PF3D7_0725300 (WD repeat-containing protein), Plasmodium falciparum

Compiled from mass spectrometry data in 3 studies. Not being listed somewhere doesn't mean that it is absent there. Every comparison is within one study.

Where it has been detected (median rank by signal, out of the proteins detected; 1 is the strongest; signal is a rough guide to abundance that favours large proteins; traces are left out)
• asexual blood stage (Plasmodium falciparum with Homo sapiens)  rank 600 of 5900 (1 study)
• cultured cells  rank 1400 of 3800 (2 studies, 940 to 1800)
• gametocytes  rank 1600 of 4300 (1 study)

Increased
• GID2 knockout vs wild type — Plasmodium falciparum parasites in cultured human red blood cells, whole cell lysate — 1.5× (n=5)